Rattus norvegicus Mrpl54, Large ribosomal subunit protein mL54 [D3Z9K2]

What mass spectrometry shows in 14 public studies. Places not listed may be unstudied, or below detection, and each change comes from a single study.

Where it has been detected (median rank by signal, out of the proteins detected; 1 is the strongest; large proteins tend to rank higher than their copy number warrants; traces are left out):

* kidney tubules	#1800 of 5900 (1 study)
* cardiomyocytes	#1500 of 4000 (1 study)
* R28 cells	#2200 of 4200 (1 study)
* kidney	#2700 of 6500 (2 studies, 2700 to 2800)
* liver	#2700 of 5200 (2 studies, 1600 to 3800)
* heart	#2800 of 5500 (4 studies, 1000 to 3200)
* glomerulus	#3000 of 6200 (1 study)
* right ventricle	#3300 of 5300 (1 study)
* left ventricle	#3400 of 5400 (1 study)
* bone marrow mesenchymal stromal cells	#4300 of 7300 (1 study)
* testis	#3800 of 5600 (1 study)
* INS-1E cells	#5800 of 10000 (1 study)

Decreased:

* Tbx18 transduction vs GFP transduction [neonatal rat ventricular myocytes in culture]: 1.7x (n=5)

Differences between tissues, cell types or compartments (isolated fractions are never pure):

* membrane fraction vs total lysate [Rattus norvegicus INS-1E cells]: 1.7x higher (n=3)
* lung vs kidney [Rattus norvegicus]: quantified only in kidney (n=4)
* right atrium vs right ventricle [heart tissue of rats]: 3.4x lower (n=3)